## Tc00.1047053507083.109 N-terminal region of Chorein, a TM vesicle-mediated sorter family protein in Trypanosoma cruzi

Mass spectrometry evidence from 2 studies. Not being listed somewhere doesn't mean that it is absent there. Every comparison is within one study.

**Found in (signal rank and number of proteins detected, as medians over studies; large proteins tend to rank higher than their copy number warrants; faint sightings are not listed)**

  cultured cells (Trypanosoma cruzi with Rattus norvegicus); #1100 of 3100 (1 study)
  cultured cells; #1100 of 3200 (1 study)
  amastigotes; #2400 of 4700 (1 study)
  epimastigotes; #3200 of 7500 (1 study)